Title: Canis lupus METTL7A (Methyltransferase like 7A) [J9NTA1]

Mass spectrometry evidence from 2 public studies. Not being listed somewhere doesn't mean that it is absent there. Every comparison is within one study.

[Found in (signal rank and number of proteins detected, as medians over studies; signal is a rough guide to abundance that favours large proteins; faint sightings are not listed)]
• mammary tumor; rank 640 of 2000 (1 study)

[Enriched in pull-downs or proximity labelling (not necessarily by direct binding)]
• claudin 10b pull-down vs GFP alone, in anti-GFP pull-downs from MDCK-C7 cells expressing tagged human claudins or GFP: 4.6x (n=4)
• claudin 12 pull-down vs GFP alone, in anti-GFP pull-downs from MDCK-C7 cells expressing tagged human claudins or GFP: 4.9x (n=4)
• claudin 15 pull-down vs GFP alone, in anti-GFP pull-downs from MDCK-C7 cells expressing tagged human claudins or GFP: 2.7x (n=4)
• claudin 18.1 pull-down vs GFP alone, in anti-GFP pull-downs from MDCK-C7 cells expressing tagged human claudins or GFP: 3.4x (n=4); this study has 3 more such comparisons